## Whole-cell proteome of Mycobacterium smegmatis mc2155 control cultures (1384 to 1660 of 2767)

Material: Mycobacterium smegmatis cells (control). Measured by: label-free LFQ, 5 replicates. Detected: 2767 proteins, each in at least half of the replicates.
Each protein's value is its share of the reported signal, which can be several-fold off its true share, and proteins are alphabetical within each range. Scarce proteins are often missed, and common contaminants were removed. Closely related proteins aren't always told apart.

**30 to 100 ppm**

| gene | description | matched species |
| --- | --- | --- |
| aac | Aminoglycoside 2'-N-acetyltransferase | Mycolicibacterium smegmatis |
| alr | Alanine racemase | Mycolicibacterium smegmatis |
| cobB | Hydrogenobyrinate a,c-diamide synthase | Mycolicibacterium smegmatis |
| deoC | Deoxyribose-phosphate aldolase | Mycolicibacterium smegmatis |
| disA | DNA integrity scanning protein DisA | Mycolicibacterium smegmatis |
| dnaJ | Chaperone protein DnaJ | Mycolicibacterium smegmatis |
| dthD | D-threitol dehydrogenase | Mycolicibacterium smegmatis |
| egtD | Histidine N-alpha-methyltransferase | Mycolicibacterium smegmatis |
| espG1 | ESX-1 secretion-associated protein EspG1 | Mycolicibacterium smegmatis |
| fbiD | Phosphoenolpyruvate guanylyltransferase | Mycolicibacterium smegmatis |
| fhaB | FHA domain-containing protein FhaB | Mycolicibacterium smegmatis |
| folA | Dihydrofolate reductase | Mycolicibacterium smegmatis |
| fpg | Formamidopyrimidine-DNA glycosylase | Mycolicibacterium smegmatis |
| gabT | 4-aminobutyrate transaminase | Mycolicibacterium smegmatis |
| glgC | Glucose-1-phosphate adenylyltransferase | Mycolicibacterium smegmatis |
| gpsA | Glycerol-3-phosphate dehydrogenase | Mycolicibacterium smegmatis |
| gtf1 | Glycosyl transferase | Mycolicibacterium smegmatis |
| hflX | GTPase HflX | Mycolicibacterium smegmatis |
| hisI | Phosphoribosyl-AMP cyclohydrolase | Mycolicibacterium smegmatis |
| hrpA | ATP-dependent helicase HrpA | Mycolicibacterium smegmatis |
| hutH | Histidine ammonia-lyase | Mycolicibacterium smegmatis |
| hutU | Urocanate hydratase | Mycolicibacterium smegmatis |
| hypF | Carbamoyltransferase | Mycolicibacterium smegmatis |
| ispE | 4-diphosphocytidyl-2-C-methyl-D-erythritol kinase | Mycolicibacterium smegmatis |
| kstR | HTH-type transcriptional repressor KstR | Mycolicibacterium smegmatis |
| ku | Non-homologous end joining protein Ku | Mycolicibacterium smegmatis |
| lepB | Signal peptidase I | Mycolicibacterium smegmatis |
| lipA | Lipoyl synthase | Mycolicibacterium smegmatis |
| lppH | Putative conserved lipoprotein lpph | Mycolicibacterium smegmatis |
| malQ | 4-alpha-glucanotransferase | Mycolicibacterium smegmatis |
| mbtM | Medium/long-chain-fatty-acid--[acyl-carrier-protein] ligase MbtM | Mycolicibacterium smegmatis |
| menC | o-succinylbenzoate synthase | Mycolicibacterium smegmatis |
| mltG | Endolytic murein transglycosylase | Mycolicibacterium smegmatis |
| mmpS4 | MmpS4 | Mycolicibacterium smegmatis |
| moaA | GTP 3',8-cyclase | Mycolicibacterium smegmatis |
| moaE | Molybdopterin converting factor, subunit 2 | Mycolicibacterium smegmatis |
| mshA | D-inositol 3-phosphate glycosyltransferase | Mycolicibacterium smegmatis |
| MSMEG_0049 | Pirin domain protein | Mycolicibacterium smegmatis |
| MSMEG_0052 | Uncharacterized protein | Mycolicibacterium smegmatis |
| MSMEG_0058 | Secretion protein EspD | Mycolicibacterium smegmatis |
| MSMEG_0061 | Ftsk/spoiiie family protein | Mycolicibacterium smegmatis |
| MSMEG_0070 | Uncharacterized protein | Mycolicibacterium smegmatis |
| MSMEG_0093 | Putative S-adenosyl-L-methionine-dependent methyltransferase MSMEG_0093 | Mycolicibacterium smegmatis |
| MSMEG_0098 | Methyltransferase | Mycolicibacterium smegmatis |
| MSMEG_0116 | Taurine import ATP-binding protein TauB | Mycolicibacterium smegmatis |
| MSMEG_0179 | Transcriptional regulator, GntR family protein | Mycolicibacterium smegmatis |
| MSMEG_0211 | ABC transporter, ATP-binding protein | Mycolicibacterium smegmatis |
| MSMEG_0230 | CopY family transcriptional regulator | Mycolicibacterium smegmatis |
| MSMEG_0301 | Oxidoreductase, FAD-binding | Mycolicibacterium smegmatis |
| MSMEG_0369 | DUF4194 domain-containing protein | Mycolicibacterium smegmatis |
| MSMEG_0435 | Allophanate hydrolase subunit 2 | Mycolicibacterium smegmatis |
| MSMEG_0454 | GntR-family protein transcriptional regulator | Mycolicibacterium smegmatis |
| MSMEG_0542 | Antar domain protein | Mycolicibacterium smegmatis |
| MSMEG_0593 | LUD domain-containing protein | Mycolicibacterium smegmatis |
| MSMEG_0595 | Glycolate oxidase | Mycolicibacterium smegmatis |
| MSMEG_0599 | Acyl-CoA synthase | Mycolicibacterium smegmatis |
| MSMEG_0629 | Trans-aconitate 2-methyltransferase | Mycolicibacterium smegmatis |
| MSMEG_0633 | PAP2 superfamily protein | Mycolicibacterium smegmatis |
| MSMEG_0640 | Oligopeptide transport ATP-binding protein OppD | Mycolicibacterium smegmatis |
| MSMEG_0740 | Glycosyl hydrolase family protein 76 | Mycolicibacterium smegmatis |
| MSMEG_0794 | SGNH hydrolase-type esterase domain-containing protein | Mycolicibacterium smegmatis |
| MSMEG_0806 | Hydrolase | Mycolicibacterium smegmatis |
| MSMEG_0884 | Glyoxalase family protein | Mycolicibacterium smegmatis |
| MSMEG_0916 | Transcriptional regulator, TetR family protein | Mycolicibacterium smegmatis |
| MSMEG_0917 | Transmembrane protein | Mycolicibacterium smegmatis |
| MSMEG_0929 | ErfK/YbiS/YcfS/YnhG family protein | Mycolicibacterium smegmatis |
| MSMEG_0983 | Two-component system response regulator | Mycolicibacterium smegmatis |
| MSMEG_0989 | Uncharacterized protein | Mycolicibacterium smegmatis |
| MSMEG_1006 | Aminoglycoside phosphotransferase | Mycolicibacterium smegmatis |
| MSMEG_1011 | Short chain dehydrogenase | Mycolicibacterium smegmatis |
| MSMEG_1013 | ATP-binding protein | Mycolicibacterium smegmatis |
| MSMEG_1021 | Glyoxalase/bleomycin resistance protein/dioxygenase | Mycolicibacterium smegmatis |
| MSMEG_1078 | Hydrolase | Mycolicibacterium smegmatis |
| MSMEG_1114 | Short chain dehydrogenase | Mycolicibacterium smegmatis |
| MSMEG_1210 | HTH OST-type domain-containing protein | Mycolicibacterium smegmatis |
| MSMEG_1215 | Serine/threonine-protein kinase PknE, putative | Mycolicibacterium smegmatis |
| MSMEG_1244 | Uncharacterized protein | Mycolicibacterium smegmatis |
| MSMEG_1247 | DUF3320 domain-containing protein | Mycolicibacterium smegmatis |
| MSMEG_1410 | Carveol dehydrogenase | Mycolicibacterium smegmatis |
| MSMEG_1434 | SnoaL-like domain-containing protein | Mycolicibacterium smegmatis |
| MSMEG_1451 | Arylsulfatase | Mycolicibacterium smegmatis |
| MSMEG_1492 | Transcriptional regulator, MarR family protein | Mycolicibacterium smegmatis |
| MSMEG_1565 | Transcriptional regulator, TetR family protein | Mycolicibacterium smegmatis |
| MSMEG_1577 | tRNA threonylcarbamoyladenosine biosynthesis protein TsaE | Mycolicibacterium smegmatis |
| MSMEG_1578 | Peptidase M22, glycoprotease | Mycolicibacterium smegmatis |
| MSMEG_1621 | Pyrimidine-specific ribonucleoside hydrolase RihA | Mycolicibacterium smegmatis |
| MSMEG_1655 | Hydrolase, alpha/beta fold family protein, putative | Mycolicibacterium smegmatis |
| MSMEG_1675 | Pyrimidine-nucleoside phosphorylase | Mycolicibacterium smegmatis |
| MSMEG_1695 | Phosphoglucomutase/phosphomannomutase | Mycolicibacterium smegmatis |
| MSMEG_1739 | Enoyl-CoA hydratase/isomerase family protein | Mycolicibacterium smegmatis |
| MSMEG_1742 | Oxidoreductase | Mycolicibacterium smegmatis |
| MSMEG_1764 | L-lysine-epsilon aminotransferase | Mycolicibacterium smegmatis |
| MSMEG_1822 | Biotin-[acetyl-CoA-carboxylase] ligase | Mycolicibacterium smegmatis |
| MSMEG_1826 | dTDP-RhA:a-D-GlcNAc-diphosphoryl polyprenol, a-3-L-rhamnosyl transferase | Mycolicibacterium smegmatis |
| MSMEG_1888 | Putative S-adenosyl-L-methionine-dependent methyltransferase MSMEG_1888/MSMEI_1848 | Mycolicibacterium smegmatis |
| MSMEG_1891 | Putative SOS response-associated peptidase | Mycolicibacterium smegmatis |
| MSMEG_1951 | Conserved domain protein | Mycolicibacterium smegmatis |
| MSMEG_1952 | DNA helicase | Mycolicibacterium smegmatis |
| MSMEG_2019 | Short-chain dehydrogenase/reductase SDR | Mycolicibacterium smegmatis |
| MSMEG_2029 | 3-ketoacyl-ACP/CoA redutase | Mycolicibacterium smegmatis |
| MSMEG_2032 | Pyridoxal phosphate homeostasis protein | Mycolicibacterium smegmatis |
| MSMEG_2037 | Luciferase-like domain-containing protein | Mycolicibacterium smegmatis |
| MSMEG_2073 | CAIB/BAIF family protein | Mycolicibacterium smegmatis |
| MSMEG_2249 | Luciferase-like domain-containing protein | Mycolicibacterium smegmatis |
| MSMEG_2357 | Cysteine desulfurase | Mycolicibacterium smegmatis |
| MSMEG_2360 | 4-coumarate:CoA ligase | Mycolicibacterium smegmatis |
| MSMEG_2444 | Dienelactone hydrolase family protein | Mycolicibacterium smegmatis |
| MSMEG_2456 | 5,10-methylenetetrahydromethanopterin reductase | Mycolicibacterium smegmatis |
| MSMEG_2458 | SsuA/THI5-like domain-containing protein | Mycolicibacterium smegmatis |
| MSMEG_2476 | MarR family protein transcriptional regulatory protein | Mycolicibacterium smegmatis |
| MSMEG_2487 | 4-aminobutyrate aminotransferase | Mycolicibacterium smegmatis |
| MSMEG_2497 | Amidase family protein | Mycolicibacterium smegmatis |
| MSMEG_2521 | Amidase | Mycolicibacterium smegmatis |
| MSMEG_2536 | 3-oxoacyl-[acyl-carrier-protein] reductase | Mycolicibacterium smegmatis |
| MSMEG_2605 | Transcriptional regulator, GntR family protein | Mycolicibacterium smegmatis |
| MSMEG_2754 | DUF3039 domain-containing protein | Mycolicibacterium smegmatis |
| MSMEG_2787 | Putative riboflavin biosynthesis protein RibD | Mycolicibacterium smegmatis |
| MSMEG_2789 | Acetyltransferase, GNAT family protein | Mycolicibacterium smegmatis |
| MSMEG_2919 | 2-dehydropantoate 2-reductase | Mycolicibacterium smegmatis |
| MSMEG_2923 | Dehydrogenase/reductase SDR family protein member 1 | Mycolicibacterium smegmatis |
| MSMEG_2936 | Hydrolase, nudix family protein | Mycolicibacterium smegmatis |
| MSMEG_2999 | Conserved protein | Mycolicibacterium smegmatis |
| MSMEG_3000 | Metallopeptidase, zinc binding | Mycolicibacterium smegmatis |
| MSMEG_3019 | Zinc-ribbon domain-containing protein | Mycolicibacterium smegmatis |
| MSMEG_3026 | Putative pre-16S rRNA nuclease | Mycolicibacterium smegmatis |
| MSMEG_3040 | Beta-lactamase | Mycolicibacterium smegmatis |
| MSMEG_3080 | Putative gluconeogenesis factor | Mycolicibacterium smegmatis |
| MSMEG_3160 | LAO/AO transport system ATPase | Mycolicibacterium smegmatis |
| MSMEG_3204 | Nitroreductase | Mycolicibacterium smegmatis |
| MSMEG_3214 | Restriction endonuclease | Mycolicibacterium smegmatis |
| MSMEG_3216 | Peroxiredoxin Q | Mycolicibacterium smegmatis |
| MSMEG_3244 | Uncharacterized protein | Mycolicibacterium smegmatis |
| MSMEG_3261 | Thioesterase-like superfamily protein | Mycolicibacterium smegmatis |
| MSMEG_3263 | Xylulose kinase | Mycolicibacterium smegmatis |
| MSMEG_3302 | Short-chain dehydrogenase/reductase SDR | Mycolicibacterium smegmatis |
| MSMEG_3380 | Pyridoxamine 5-phosphate oxidase-related, FMN-binding | Mycolicibacterium smegmatis |
| MSMEG_3451 | Short-chain dehydrogenase/reductase | Mycolicibacterium smegmatis |
| MSMEG_3457 | DoxD family protein/pyridine nucleotide-disulfide oxidoreductase | Mycolicibacterium smegmatis |
| MSMEG_3477 | Possible inv protein | Mycolicibacterium smegmatis |
| MSMEG_3506 | Putative amino acid decarboxylase, Pyridoxal-dependent protein | Mycolicibacterium smegmatis |
| MSMEG_3528 | ErfK/YbiS/YcfS/YnhG family protein | Mycolicibacterium smegmatis |
| MSMEG_3602 | Ribose transport ATP-binding protein RbsA | Mycolicibacterium smegmatis |
| MSMEG_3608 | Acetyl-CoA acetyltransferase | Mycolicibacterium smegmatis |
| MSMEG_3655 | ABC transporter, permease/ATP-binding protein | Mycolicibacterium smegmatis |
| MSMEG_3667 | Carboxylic ester hydrolase | Mycolicibacterium smegmatis |
| MSMEG_3683 | Uncharacterized protein | Mycolicibacterium smegmatis |
| MSMEG_3684 | Nuclear transport factor 2 (NTF2) domain family protein | Mycolicibacterium smegmatis |
| MSMEG_3751 | Hemolysin A | Mycolicibacterium smegmatis |
| MSMEG_3784 | Transcriptional regulator, IclR family protein | Mycolicibacterium smegmatis |
| MSMEG_3829 | Esterase | Mycolicibacterium smegmatis |
| MSMEG_3884 | DUF4333 domain-containing protein | Mycolicibacterium smegmatis |
| MSMEG_3885 | DEAD/DEAH box helicase | Mycolicibacterium smegmatis |
| MSMEG_3915 | NAD-dependent alcohol dehydrogenase | Mycolicibacterium smegmatis |
| MSMEG_3928 | [NiFe] hydrogenase, alpha subunit, putative | Mycolicibacterium smegmatis |
| MSMEG_3959 | Transcriptional regulator | Mycolicibacterium smegmatis |
| MSMEG_3980 | Transcriptional regulator, GntR family protein | Mycolicibacterium smegmatis |
| MSMEG_4084 | Putative acyl-CoA dehydrogenase | Mycolicibacterium smegmatis |
| MSMEG_4115 | 3-hydroxybutyryl-CoA dehydrogenase | Mycolicibacterium smegmatis |
| MSMEG_4118 | Acyl-CoA dehydrogenase | Mycolicibacterium smegmatis |
| MSMEG_4142 | Transcriptional repressor, TetR family protein, putative | Mycolicibacterium smegmatis |
| MSMEG_4165 | [NAD+] benzaldehyde dehydrogenase | Mycolicibacterium smegmatis |
| MSMEG_4192 | DUF3090 domain-containing protein | Mycolicibacterium smegmatis |
| MSMEG_4221 | Polyphenol oxidase | Mycolicibacterium smegmatis |
| MSMEG_4238 | N-acetyltransferase domain-containing protein | Mycolicibacterium smegmatis |
| MSMEG_4282 | Uncharacterized protein | Mycolicibacterium smegmatis |
| MSMEG_4382 | Dehydrogenase/reductase SDR family protein member 10 | Mycolicibacterium smegmatis |
| MSMEG_4399 | Mucin | Mycolicibacterium smegmatis |
| MSMEG_4400 | Alcohol dehydrogenase, zinc-containing | Mycolicibacterium smegmatis |
| MSMEG_4489 | Uncharacterized protein | Mycolicibacterium smegmatis |
| MSMEG_4492 | Amidase | Mycolicibacterium smegmatis |
| MSMEG_4563 | Puromycin N-acetyltransferase | Mycolicibacterium smegmatis |
| MSMEG_4570 | Circularly permuted ATPgrasp domain-containing protein | Mycolicibacterium smegmatis |
| MSMEG_4652 | D-oliose 4-ketoreductase | Mycolicibacterium smegmatis |
| MSMEG_4687 | Cytosine deaminase | Mycolicibacterium smegmatis |
| MSMEG_4703 | Glycerol-3-phosphate acyltransferase | Mycolicibacterium smegmatis |
| MSMEG_4713 | HpcH/HpaI aldolase/citrate lyase family protein | Mycolicibacterium smegmatis |
| MSMEG_4716 | Acetyl-/propionyl-coenzyme A carboxylase alpha chain | Mycolicibacterium smegmatis |
| MSMEG_4832 | Acyl-CoA dehydrogenase | Mycolicibacterium smegmatis |
| MSMEG_4896 | Non-ribosomal peptide synthetase | Mycolicibacterium smegmatis |
| MSMEG_4908 | Endo-type 6-aminohexanoate oligomer hydrolase | Mycolicibacterium smegmatis |
| MSMEG_4909 | Uncharacterized protein | Mycolicibacterium smegmatis |
| MSMEG_4953 | Putative transcriptional regulator | Mycolicibacterium smegmatis |
| MSMEG_4975 | Flavin-nucleotide-binding protein | Mycolicibacterium smegmatis |
| MSMEG_4977 | 3(2),5-bisphosphate nucleotidase, putative | Mycolicibacterium smegmatis |
| MSMEG_5088 | Tetratricopeptide repeat family protein | Mycolicibacterium smegmatis |
| MSMEG_5117 | Proline dehydrogenase | Mycolicibacterium smegmatis |
| MSMEG_5169 | DUF5302 domain-containing protein | Mycolicibacterium smegmatis |
| MSMEG_5213 | Guanylate cyclase | Mycolicibacterium smegmatis |
| MSMEG_5217 | Uncharacterized protein | Mycolicibacterium smegmatis |
| MSMEG_5267 | Glutaryl-CoA dehydrogenase | Mycolicibacterium smegmatis |
| MSMEG_5283 | Hydrolase, CocE/NonD family protein | Mycolicibacterium smegmatis |
| MSMEG_5291 | Acyl-CoA synthase | Mycolicibacterium smegmatis |
| MSMEG_5310 | SAM-dependent methyltransferase | Mycolicibacterium smegmatis |
| MSMEG_5352 | N-acetyltransferase domain-containing protein | Mycolicibacterium smegmatis |
| MSMEG_5375 | GntR-family protein transcriptional regulator | Mycolicibacterium smegmatis |
| MSMEG_5424 | Transcriptional regulator, TetR family protein | Mycolicibacterium smegmatis |
| MSMEG_5452 | DUF5642 domain-containing protein | Mycolicibacterium smegmatis |
| MSMEG_5479 | Type I antifreeze protein | Mycolicibacterium smegmatis |
| MSMEG_5545 | Formamidopyrimidine-DNA glycosylase | Mycolicibacterium smegmatis |
| MSMEG_5576 | D-mannonate oxidoreductase | Mycolicibacterium smegmatis |
| MSMEG_5615 | DUF985 domain-containing protein | Mycolicibacterium smegmatis |
| MSMEG_5642 | Acetyl-coenzyme a carboxylase carboxyl transferase | Mycolicibacterium smegmatis |
| MSMEG_5695 | Glutathione S-transferase | Mycolicibacterium smegmatis |
| MSMEG_5835 | KsdD-like steroid dehydrogenase MSMEG_5835 | Mycolicibacterium smegmatis |
| MSMEG_5870 | Sensor histidine kinase PhoR | Mycolicibacterium smegmatis |
| MSMEG_5886 | Enoyl-CoA hydratase | Mycolicibacterium smegmatis |
| MSMEG_5895 | Virulence factor mce family protein | Mycolicibacterium smegmatis |
| MSMEG_5920 | FMN-dependent monooxygenase | Mycolicibacterium smegmatis |
| MSMEG_5922 | Lipid-transfer protein | Mycolicibacterium smegmatis |
| MSMEG_6002 | Coenzyme A transferase, subunit A | Mycolicibacterium smegmatis |
| MSMEG_6031 | Putative short-chain type dehydrogenase/reductase MSMEG_6031/MSMEI_5872 | Mycolicibacterium smegmatis |
| MSMEG_6071 | Metallo-beta-lactamase superfamily protein | Mycolicibacterium smegmatis |
| MSMEG_6081 | Uncharacterized protein | Mycolicibacterium smegmatis |
| MSMEG_6098 | Chalcone/stilbene synthase family protein | Mycolicibacterium smegmatis |
| MSMEG_6106 | Epoxide hydrolase | Mycolicibacterium smegmatis |
| MSMEG_6163 | Rv3651-like N-terminal domain-containing protein | Mycolicibacterium smegmatis |
| MSMEG_6173 | Morphological differentiation-associated protein | Mycolicibacterium smegmatis |
| MSMEG_6180 | Secreted protein | Mycolicibacterium smegmatis |
| MSMEG_6190 | Metallo-beta-lactamase family protein | Mycolicibacterium smegmatis |
| MSMEG_6201 | Transglycosylase | Mycobacterium smegmatis |
| MSMEG_6203 | Cysteine synthase/cystathionine beta-synthase family protein | Mycolicibacterium smegmatis |
| MSMEG_6207 | Polyketide cyclase / dehydrase and lipid transport | Mycolicibacterium smegmatis |
| MSMEG_6209 | Uncharacterized protein | Mycolicibacterium smegmatis |
| MSMEG_6265 | Transcriptional regulator | Mycolicibacterium smegmatis |
| MSMEG_6277 | Cobyric acid synthase | Mycolicibacterium smegmatis |
| MSMEG_6300 | Transcriptional regulator, GntR family protein | Mycolicibacterium smegmatis |
| MSMEG_6312 | Cytochrome P450 107B1 | Mycolicibacterium smegmatis |
| MSMEG_6330 | Prephenate dehydrogenase | Mycolicibacterium smegmatis |
| MSMEG_6366 | O-antigen export system, ATP-binding protein | Mycolicibacterium smegmatis |
| MSMEG_6387 | Probable arabinosyltransferase A | Mycolicibacterium smegmatis |
| MSMEG_6388 | Probable arabinosyltransferase B | Mycolicibacterium smegmatis |
| MSMEG_6389 | Probable arabinosyltransferase A | Mycolicibacterium smegmatis |
| MSMEG_6408 | Acyltransferase family protein | Mycolicibacterium smegmatis |
| MSMEG_6416 | Phosphoglycerate mutase family protein | Mycolicibacterium smegmatis |
| MSMEG_6464 | Thioesterase domain-containing protein | Mycolicibacterium smegmatis |
| MSMEG_6519 | Pyridoxamine 5-phosphate oxidase family protein | Mycolicibacterium smegmatis |
| MSMEG_6541 | Anti-sigma factor antagonist | Mycolicibacterium smegmatis |
| MSMEG_6558 | Putative enoyl-CoA hydratase | Mycolicibacterium smegmatis |
| MSMEG_6575 | Beta-lactamase | Mycolicibacterium smegmatis |
| MSMEG_6584 | Acyl-CoA dehydrogenase | Mycolicibacterium smegmatis |
| MSMEG_6601 | Protein kinase | Mycolicibacterium smegmatis |
| MSMEG_6605 | Transcriptional regulatory protein | Mycolicibacterium smegmatis |
| MSMEG_6662 | Short chain dehydrogenase | Mycolicibacterium smegmatis |
| MSMEG_6741 | Antar domain protein | Mycolicibacterium smegmatis |
| MSMEG_6815 | Secreted protein | Mycolicibacterium smegmatis |
| MSMEG_6863 | Class II aldolase/adducin domain protein | Mycolicibacterium smegmatis |
| MSMEG_6875 | Endoribonuclease L-PSP family protein | Mycolicibacterium smegmatis |
| MSMEG_6903 | Transcriptional regulator, PadR family protein | Mycolicibacterium smegmatis |
| MSMEG_6911 | ABC transporter, ATP-binding protein GluA | Mycolicibacterium smegmatis |
| MSMEG_6942 | Membrane protein OxaA | Mycolicibacterium smegmatis |
| mtf2 | Fatty-acid O-methyltransferase | Mycolicibacterium smegmatis |
| murI | Glutamate racemase | Mycolicibacterium smegmatis |
| nth | Endonuclease III | Mycolicibacterium smegmatis |
| otsA | Trehalose-6-phosphate synthase | Mycolicibacterium smegmatis |
| patA | Phosphatidylinositol mannoside acyltransferase | Mycolicibacterium smegmatis |
| ptsI | Phosphoenolpyruvate-protein phosphotransferase | Mycolicibacterium smegmatis |
| purN | Phosphoribosylglycinamide formyltransferase | Mycolicibacterium smegmatis |
| pyrD | Dihydroorotate dehydrogenase (quinone) | Mycolicibacterium smegmatis |
| recC | RecBCD enzyme subunit RecC | Mycolicibacterium smegmatis |
| recF | DNA replication and repair protein RecF | Mycolicibacterium smegmatis |
| recG | ATP-dependent DNA helicase RecG | Mycolicibacterium smegmatis |
| ribD | Riboflavin biosynthesis protein RibD | Mycolicibacterium smegmatis |
| ribF | Riboflavin biosynthesis protein | Mycolicibacterium smegmatis |
| rmlA | Glucose-1-phosphate thymidylyltransferase | Mycolicibacterium smegmatis |
| rmlC | dTDP-4-dehydrorhamnose 3,5-epimerase | Mycolicibacterium smegmatis |
| ruvB | Holliday junction branch migration complex subunit RuvB | Mycolicibacterium smegmatis |
| rv1174c | Rv1174c | Mycolicibacterium smegmatis |
| sdhC | Succinate dehydrogenase, cytochrome b556 subunit | Mycolicibacterium smegmatis |
| secY | Protein translocase subunit SecY | Mycolicibacterium smegmatis |
| selA | L-seryl-tRNA(Sec) selenium transferase | Mycolicibacterium smegmatis |
| tgt | Queuine tRNA-ribosyltransferase | Mycolicibacterium smegmatis |
| thiL | Thiamine-monophosphate kinase | Mycolicibacterium smegmatis |
| thpD | Ectoine hydroxylase | Mycolicibacterium smegmatis |
| treS | Trehalose synthase/amylase TreS | Mycolicibacterium smegmatis |
| trmD | tRNA (guanine-N(1)-)-methyltransferase | Mycolicibacterium smegmatis |
| uvrC | UvrABC system protein C | Mycolicibacterium smegmatis |
| whiB2 | Transcriptional regulator WhiB2 | Mycolicibacterium smegmatis |